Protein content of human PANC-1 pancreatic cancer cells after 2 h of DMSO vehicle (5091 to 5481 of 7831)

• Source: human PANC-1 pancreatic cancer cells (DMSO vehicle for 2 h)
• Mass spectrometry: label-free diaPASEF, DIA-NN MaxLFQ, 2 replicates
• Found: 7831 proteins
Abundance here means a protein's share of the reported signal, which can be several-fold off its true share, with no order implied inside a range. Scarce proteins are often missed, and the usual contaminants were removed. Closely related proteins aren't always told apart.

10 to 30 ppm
Tyrosine-protein kinase ABL2 (ABL2); Medium-chain acyl-CoA ligase ACSF2, mitochondrial (ACSF2); Actin-related protein 6 (ACTR6); Adhesion G protein-coupled receptor L2 (ADGRL2); Succinate-semialdehyde dehydrogenase, mitochondrial (ALDH5A1); Alpha-1,2-mannosyltransferase ALG9 (ALG9); DNA oxidative demethylase ALKBH2 (ALKBH2); Angiomotin-like protein 2 (AMOTL2); Ankyrin repeat domain-containing protein 11 (ANKRD11); Ankyrin repeat domain-containing protein 27 (ANKRD27); Serine/threonine-protein phosphatase 6 regulatory ankyrin repeat subunit C (ANKRD52); Ankyrin repeat and SAM domain-containing protein 1A (ANKS1A); Anthrax toxin receptor 2 (ANTXR2); AP-1 complex subunit sigma-3 (AP1S3); DNA dC->dU-editing enzyme APOBEC-3B (APOBEC3B); DNA dC->dU-editing enzyme APOBEC-3C (APOBEC3C); Arf-GAP with Rho-GAP domain, ANK repeat and PH domain-containing protein 1 (ARAP1); Rho GTPase-activating protein 32 (ARHGAP32).
Rho guanine nucleotide exchange factor 11 (ARHGEF11); AT-rich interactive domain-containing protein 4B (ARID4B); ADP-ribosylation factor-like protein 15 (ARL15); ADP-ribosylation factor-like protein 2-binding protein (ARL2BP); Ankyrin repeat and SOCS box protein 1 (ASB1); Autophagy-related protein 13 (ATG13); Cysteine protease ATG4A (ATG4A); Atrophin-1 (ATN1); Phospholipid-transporting ATPase IG (ATP11C); Polyamine-transporting ATPase 13A3 (ATP13A3); Ataxin-3 (ATXN3); 5-azacytidine-induced protein 2 (AZI2); Beta-1,4-galactosyltransferase 1 (B4GALT1); B-cell CLL/lymphoma 7 protein family member B (BCL7B); BCL-6 corepressor-like protein 1 (BCORL1); Beclin-1 (BECN1); Polycomb complex protein BMI-1 (BMI1); BolA-like protein 1 (BOLA1).
Bromodomain-containing protein 9 (BRD9); Uncharacterized protein C14orf119 (C14orf119); UPF0729 protein C18orf32 (C18orf32); Uncharacterized protein C1orf50 (C1orf50); Caspase activity and apoptosis inhibitor 1 (CAAP1); CDK2-associated and cullin domain-containing protein 1 (CACUL1); Calcium/calmodulin-dependent protein kinase kinase 1 (CAMKK1); Chromobox protein homolog 8 (CBX8); Coiled-coil domain-containing protein 106 (CCDC106); Coiled-coil domain-containing protein 127 (CCDC127); Coiled-coil domain-containing protein 85C (CCDC85C); Cyclin-D1-binding protein 1 (CCNDBP1); Cell division cycle-associated protein 2 (CDCA2); Cyclin-dependent kinase 19 (CDK19); Chromodomain Y-like protein (CDYL); Cardiac-enriched FHL2-interacting protein (CEFIP); Centrosomal protein of 41 kDa (CEP41); Glutathione-specific gamma-glutamylcyclotransferase 2 (CHAC2).
Coiled-coil-helix-coiled-coil-helix domain-containing protein 7 (CHCHD7); Choline kinase alpha (CHKA); Charged multivesicular body protein 4c (CHMP4C); Chondroitin sulfate glucuronyltransferase (CHPF2); Protein capicua homolog (CIC); Calmegin (CLGN); Chloride intracellular channel protein 3 (CLIC3); Metal transporter CNNM3 (CNNM3); Metal transporter CNNM4 (CNNM4); Consortin (CNST); Conserved oligomeric Golgi complex subunit 6 (COG6); NADPH-dependent 3-demethoxyubiquinone 3-hydroxylase, mitochondrial (COQ7); Coronin-7 (CORO7); Protein cereblon (CRBN); Casein kinase I isoform gamma-1 (CSNK1G1); CUE domain-containing protein 1 (CUEDC1); Cytochrome P450 2S1 (CYP2S1); Cytohesin-3 (CYTH3).
Dephospho-CoA kinase domain-containing protein (DCAKD); DNA damage-binding protein 2 (DDB2); DENN domain-containing protein 2B (DENND2B); DENN domain-containing protein 5B (DENND5B); Desumoylating isopeptidase 1 (DESI1); Diacylglycerol kinase epsilon (DGKE); Probable ATP-dependent RNA helicase DHX34 (DHX34); DIS3-like exonuclease 2 (DIS3L2); Cyclin-D-binding Myb-like transcription factor 1 (DMTF1); Dynein axonemal heavy chain 7 (DNAH7); DnaJ homolog subfamily C member 1 (DNAJC1); UDP-N-acetylglucosamine--dolichyl-phosphate N-acetylglucosaminephosphotransferase (DPAGT1); Kinetochore-associated protein DSN1 homolog (DSN1); tRNA-uridine aminocarboxypropyltransferase 1 (DTWD1); tRNA-dihydrouridine(16/17) synthase [NAD(P)(+)]-like (DUS1L); tRNA-dihydrouridine(20) synthase [NAD(P)+]-like (DUS2); Dual specificity protein phosphatase 22 (DUSP22); Segment polarity protein dishevelled homolog DVL-3 (DVL3).
Enoyl-CoA hydratase domain-containing protein 3, mitochondrial (ECHDC3); Elongator complex protein 2 (ELP2); Elongator complex protein 4 (ELP4); DNA excision repair protein ERCC-8 (ERCC8); Endoplasmic reticulum-Golgi intermediate compartment protein 2 (ERGIC2); Endoplasmic reticulum lectin 1 (ERLEC1); Endoplasmic reticulum metallopeptidase 1 (ERMP1); Epithelial splicing regulatory protein 2 (ESRP2); Protein phosphatase EYA3 (EYA3); Serine protease FAM111B (FAM111B); Protein FAM177A1 (FAM177A1); Protein FAM221A (FAM221A); Protein FAM222B (FAM222B); Leucine repeat adapter protein 25 (FAM89B); Phenylalanine--tRNA ligase, mitochondrial (FARS2); F-box only protein 3 (FBXO3); F-box only protein 30 (FBXO30); F-box/WD repeat-containing protein 11 (FBXW11).
Squalene synthase (FDFT1); Ferredoxin-2, mitochondrial (FDX2); Formin-like protein 1 (FMNL1); 40S small subunit processome assembly factor 1 (FSAF1); Tissue alpha-L-fucosidase (FUCA1); Plasma alpha-L-fucosidase (FUCA2); Gamma-aminobutyric acid receptor-associated protein-like 2 (GABARAPL2); GA-binding protein subunit beta-1 (GABPB1); Gigaxonin (GAN); ADP-ribosylation factor-binding protein GGA3 (GGA3); Glutaredoxin-1 (GLRX); Glutaredoxin-2, mitochondrial (GLRX2); Glutamine synthetase (GLUL); GDP-mannose 4,6 dehydratase (GMDS); Glucocorticoid modulatory element-binding protein 1 (GMEB1); Guanine nucleotide-binding protein G(o) subunit alpha (GNAO1); GPALPP motifs-containing protein 1 (GPALPP1); GPN-loop GTPase 3 (GPN3).
G-protein coupled receptor 39 (GPR39); G protein pathway suppressor 2 (GPS2); Glutathione S-transferase Mu 2 (GSTM2); General transcription factor II-I repeat domain-containing protein 1 (GTF2IRD1); GTP-binding protein 8 (GTPBP8); Very-long-chain (3R)-3-hydroxyacyl-CoA dehydratase 2 (HACD2); Protein HEG homolog 1 (HEG1); 3'-5' exoribonuclease HELZ2 (HELZ2); E3 ubiquitin-protein ligase HERC2 (HERC2); Protein HIRA (HIRA); Hexokinase-2 (HK2); Interferon-induced helicase C domain-containing protein 1 (IFIH1); Intraflagellar transport protein 20 homolog (IFT20); Inositol polyphosphate 1-phosphatase (INPP1); Inositol polyphosphate-4-phosphatase type I A (INPP4A); Integrator complex subunit 11 (INTS11); Integrator complex subunit 5 (INTS5); Iron-sulfur cluster assembly 1 homolog, mitochondrial (ISCA1).
Inositol 1,4,5-trisphosphate receptor-interacting protein-like 2 (ITPRIPL2); Transcription factor JunB (JUNB); Histone acetyltransferase KAT7 (KAT7); Kelch repeat and BTB domain-containing protein 2 (KBTBD2); Calcium-activated potassium channel subunit alpha-1 (KCNMA1); Keratinocyte-associated transmembrane protein 2 (KCT2); Putative monooxygenase p33MONOX (KIAA1191); Kinesin-like protein KIF13A (KIF13A); Kinesin-like protein KIF15 (KIF15); Kinesin-like protein KIF18A (KIF18A); Kelch domain-containing protein 4 (KLHDC4); Kelch-like protein 4 (KLHL4); Outer kinetochore KNL1 complex subunit KNL1 (KNL1); Serine/threonine-protein kinase LATS1 (LATS1); Legumain (LGMN); DNA ligase 4 (LIG4); Protein lin-9 homolog (LIN9); LIM domain only protein 7 (LMO7).
Phosphatidate phosphatase LPIN1 (LPIN1); Leucine-rich repeat and calponin homology domain-containing protein 4 (LRCH4); Tyrosine-protein kinase Lyn (LYN); LYR motif-containing protein 4 (LYRM4); Transcription factor MafF (MAFF); Mitogen-activated protein kinase kinase kinase 11 (MAP3K11); Mitogen-activated protein kinase kinase kinase 4 (MAP3K4); Mitogen-activated protein kinase kinase kinase 7 (MAP3K7); Mitogen-activated protein kinase kinase kinase kinase 3 (MAP4K3); Mitogen-activated protein kinase kinase kinase kinase 5 (MAP4K5); MAP kinase-activated protein kinase 2 (MAPKAPK2); Microtubule-associated protein RP/EB family member 3 (MAPRE3); Methionine--tRNA ligase, mitochondrial (MARS2); Mediator of RNA polymerase II transcription subunit 14 (MED14); Mediator of RNA polymerase II transcription subunit 23 (MED23); Mediator of RNA polymerase II transcription subunit 25 (MED25); Mediator of RNA polymerase II transcription subunit 27 (MED27); Mediator of RNA polymerase II transcription subunit 30 (MED30).
Mediator of RNA polymerase II transcription subunit 6 (MED6); Menin (MEN1); Methyltransferase-like 26 (METTL26); Alpha-1,6-mannosyl-glycoprotein 2-beta-N-acetylglucosaminyltransferase (MGAT2); E3 ubiquitin-protein ligase MIB1 (MIB1); MICAL-like protein 1 (MICALL1); Calcium uptake protein 2, mitochondrial (MICU2); MIF4G domain-containing protein (MIF4GD); Protein Mis18-alpha (MIS18A); Melanophilin (MLPH); MORC family CW-type zinc finger protein 3 (MORC3); rRNA methyltransferase 2, mitochondrial (MRM2); MRN complex-interacting protein (MRNIP); Mitochondrial peptide methionine sulfoxide reductase (MSRA); Mitochondrial fission process protein 1 (MTFP1); Mitochondrial ribosome-associated GTPase 2 (MTG2); Myotubularin-related protein 12 (MTMR12); Structure-specific endonuclease subunit MUS81 (MUS81).
N-alpha-acetyltransferase 30 (NAA30); N-alpha-acetyltransferase 38, NatC auxiliary subunit (NAA38); Nicotinate phosphoribosyltransferase (NAPRT); Probable N-acetyltransferase 14 (NAT14); Neuron navigator 1 (NAV1); Sialidase-1 (NEU1); Nuclear factor related to kappa-B-binding protein (NFRKB); NF-X1-type zinc finger protein NFXL1 (NFXL1); Uncharacterized protein NKAPD1 (NKAPD1); Nucleolar protein 8 (NOL8); Protein NPAT (NPAT); Probable aminopeptidase NPEPL1 (NPEPL1); Nephrocystin-3 (NPHP3); Kinetochore-associated protein NSL1 homolog (NSL1); Non-structural maintenance of chromosomes element 1 homolog (NSMCE1); Non-structural maintenance of chromosomes element 4 homolog A (NSMCE4A); Endonuclease III-like protein 1 (NTHL1); Tudor-interacting repair regulator protein (NUDT16L1).
Numb-like protein (NUMBL); ORC ubiquitin ligase 1 (OBI1); Protein odr-4 homolog (ODR4); Origin recognition complex subunit 5 (ORC5); Oxysterol-binding protein-related protein 3 (OSBPL3); Platelet-activating factor acetylhydrolase 2, cytoplasmic (PAFAH2); Protein mono-ADP-ribosyltransferase PARP12 (PARP12); PAS domain-containing serine/threonine-protein kinase (PASK); Polycomb group RING finger protein 1 (PCGF1); Polycomb group RING finger protein 6 (PCGF6); Phosducin-like protein (PDCL); PDZ and LIM domain protein 2 (PDLIM2); 3-phosphoinositide-dependent protein kinase 1 (PDPK1); Chronophin (PDXP); Retrotransposon-derived protein PEG10 (PEG10); Protein PET100 homolog, mitochondrial (PET100); Glucose 1,6-bisphosphate synthase (PGM2L1); Polyhomeotic-like protein 3 (PHC3).
Histone lysine demethylase PHF8 (PHF8); Phosphatidylinositol 5-phosphate 4-kinase type-2 beta (PIP4K2B); cAMP-dependent protein kinase inhibitor gamma (PKIG); Pleckstrin homology domain-containing family A member 7 (PLEKHA7); DNA polymerase alpha catalytic subunit (POLA1); DNA polymerase epsilon subunit 2 (POLE2); DNA-directed RNA polymerase III subunit RPC4 (POLR3D); POU domain, class 2, transcription factor 1 (POU2F1); Pancreatic progenitor cell differentiation and proliferation factor (PPDPF); Liprin-beta-2 (PPFIBP2); RING-type E3 ubiquitin-protein ligase PPIL2 (PPIL2); Protein phosphatase 1 regulatory subunit 12C (PPP1R12C); Calcineurin subunit B type 1 (PPP3R1); PRKR-interacting protein 1 (PRKRIP1); Serine protease 23 (PRSS23); Peroxiredoxin-like 2C (PRXL2C); Presenilin-1 (PSEN1); Pentatricopeptide repeat-containing protein 2, mitochondrial (PTCD2).
Phosphatidylinositol 3,4,5-trisphosphate 3-phosphatase and dual-specificity protein phosphatase PTEN (PTEN); N-acetyltaurine hydrolase (PTER); Receptor-type tyrosine-protein phosphatase alpha (PTPRA); Nicotinate-nucleotide pyrophosphorylase [carboxylating] (QPRT); Glutamine and serine-rich protein 1 (QSER1); Sulfhydryl oxidase 1 (QSOX1); R3H domain-containing protein 4 (R3HDM4); Rab11 family-interacting protein 1 (RAB11FIP1); Rab11 family-interacting protein 5 (RAB11FIP5); Ras-related protein Rab-24 (RAB24); Ras-related protein Rab-33B (RAB33B); Ras-related C3 botulinum toxin substrate 3 (RAC3); RAD51-associated protein 1 (RAD51AP1); Ral GTPase-activating protein subunit beta (RALGAPB); Rap guanine nucleotide exchange factor 6 (RAPGEF6); Refilin-B (RFLNB); RANBP2-like and GRIP domain-containing protein 8 (RGPD8); Rhomboid-related protein 4 (RHBDD1).
Rho-related GTP-binding protein RhoF (RHOF); Receptor-interacting serine/threonine-protein kinase 4 (RIPK4); E3 ubiquitin-protein ligase RNF14 (RNF14); Lysine-specific demethylase 9 (RSBN1); Lysine-specific demethylase RSBN1L (RSBN1L); Retrotransposon Gag-like protein 8C (RTL8C); RUN and FYVE domain-containing protein 2 (RUFY2); Runt-related transcription factor 2 (RUNX2); Retinoic acid receptor RXR-beta (RXRB); Splicing factor, arginine/serine-rich 19 (SCAF1); Stearoyl-CoA desaturase (SCD); Selenocysteine lyase (SCLY); Secernin-2 (SCRN2); Splicing regulator SDE2 (SDE2); Succinate dehydrogenase assembly factor 4, mitochondrial (SDHAF4); Protein sidekick-1 (SDK1); SEC14-like protein 1 (SEC14L1); Selenoprotein N (SELENON).
Sentrin-specific protease 1 (SENP1); Sentrin-specific protease 6 (SENP6); Histone-lysine N-methyltransferase SETD1A (SETD1A); Shugoshin 1 (SGO1); SH2 domain-containing protein 5 (SH2D5); Sialate O-acetylesterase (SIAE); Nucleotide exchange factor SIL1 (SIL1); NAD-dependent protein deacetylase sirtuin-7 (SIRT7); Spindle and kinetochore-associated protein 3 (SKA3); Sodium-dependent phosphate transporter 1 (SLC20A1); Mitochondrial ornithine transporter 1 (SLC25A15); Mitochondrial thiamine pyrophosphate carrier (SLC25A19); Zinc transporter ZIP6 (SLC39A6); Zinc transporter SLC39A7 (SLC39A7); Probable RNA polymerase II nuclear localization protein SLC7A6OS (SLC7A6OS); Schlafen family member 11 (SLFN11); Histone-lysine N-methyltransferase SMYD3 (SMYD3); Alpha-synuclein (SNCA).
Sorting nexin-11 (SNX11); Sorting nexin-15 (SNX15); Sorbin and SH3 domain-containing protein 1 (SORBS1); S1 RNA-binding domain-containing protein 1 (SRBD1); Helicase SRCAP (SRCAP); SS18-like protein 2 (SS18L2); Stromal interaction molecule 2 (STIM2); Striatin-4 (STRN4); Sushi domain-containing protein 2 (SUSD2); Synaptojanin-1 (SYNJ1); Synaptotagmin-like protein 2 (SYTL2); Transcriptional adapter 1 (TADA1); Transcription initiation factor TFIID subunit 5 (TAF5); Transcription initiation factor TFIID subunit 6 (TAF6); Tafazzin (TAFAZZIN); Phosphatidate cytidylyltransferase, mitochondrial (TAMM41); Protein TANC2 (TANC2); RISC-loading complex subunit TARBP2 (TARBP2).
Protein TASOR 2 (TASOR2); TBC1 domain family member 17 (TBC1D17); TBC1 domain family member 25 (TBC1D25); TBC1 domain family member 8 (TBC1D8); TATA-box-binding protein (TBP); TRPM8 channel-associated factor 1 (TCAF1); Ribosome quality control complex subunit TCF25 (TCF25); 52 kDa repressor of the inhibitor of the protein kinase (THAP12); Threonine synthase-like 1 (THNSL1); Mitochondrial import inner membrane translocase subunit Tim17-B (TIMM17B); Transmembrane protein 177 (TMEM177); Transmembrane protein 223 (TMEM223); Proton-transporting V-type ATPase complex assembly regulator TMEM9 (TMEM9); Tumor necrosis factor alpha-induced protein 8 (TNFAIP8); Trinucleotide repeat-containing gene 6A protein (TNRC6A); DNA topoisomerase 3-beta-1 (TOP3B); TraB domain-containing protein (TRABD); TNF receptor-associated factor 1 (TRAF1).
TNF receptor-associated factor 6 (TRAF6); Trafficking protein particle complex subunit 11 (TRAPPC11); Trafficking protein particle complex subunit 13 (TRAPPC13); Trafficking protein particle complex subunit 2-like protein (TRAPPC2L); Trafficking protein particle complex subunit 6A (TRAPPC6A); Trafficking protein particle complex subunit 6B (TRAPPC6B); Transcription intermediary factor 1-alpha (TRIM24); Tripartite motif-containing protein 3 (TRIM3); E3 ubiquitin-protein ligase TRIM4 (TRIM4); Mitochondrial tRNA-specific 2-thiouridylase 1 (TRMU); tRNA selenocysteine 1-associated protein 1 (TRNAU1AP); Tuberin (TSC2); tRNA-splicing endonuclease subunit Sen2 (TSEN2); Tetratricopeptide repeat protein 17 (TTC17); Gamma-tubulin complex component 3 (TUBGCP3); Terminal uridylyltransferase 4 (TUT4); Golgi apparatus membrane protein TVP23 homolog B (TVP23B); Twisted gastrulation protein homolog 1 (TWSG1).
S-adenosyl-L-methionine-dependent tRNA 4-demethylwyosine synthase TYW1 (TYW1); tRNA wybutosine-synthesizing protein 5 (TYW5); UDP-N-acetylhexosamine pyrophosphorylase-like protein 1 (UAP1L1); NEDD8-conjugating enzyme UBE2F (UBE2F); Ubiquitin-conjugating enzyme E2 H (UBE2H); Uridine-cytidine kinase-like 1 (UCKL1); Ubiquitin carboxyl-terminal hydrolase 22 (USP22); Valine--tRNA ligase, mitochondrial (VARS2); Guanine nucleotide exchange factor VAV2 (VAV2); Spermatogenesis-defective protein 39 homolog (VIPAS39); Vacuolar protein sorting-associated protein 26C (VPS26C); Vacuolar protein sorting-associated protein 8 homolog (VPS8); Tryptophan--tRNA ligase, mitochondrial (WARS2); Actin-binding protein WASF1 (WASF1); WASH complex subunit 2C (WASHC2C); tRNA (34-2'-O)-methyltransferase regulator WDR6 (WDR6); WD repeat-containing protein 81 (WDR81); E3 ubiquitin-protein ligase XIAP (XIAP).
DNA repair protein complementing XP-C cells (XPC); Solute carrier family 53 member 1 (XPR1); Endoribonuclease YbeY (YBEY); YEATS domain-containing protein 2 (YEATS2); Zinc finger C2HC domain-containing protein 1A (ZC2HC1A); Palmitoyltransferase ZDHHC13 (ZDHHC13); Palmitoyltransferase ZDHHC20 (ZDHHC20); mRNA decay activator protein ZFP36 (ZFP36); Zinc finger TRAF-type-containing protein 1 (ZFTRAF1); Zinc finger protein 24 (ZNF24); Zinc finger protein 318 (ZNF318); Zinc finger protein 512B (ZNF512B); Zinc finger protein 687 (ZNF687).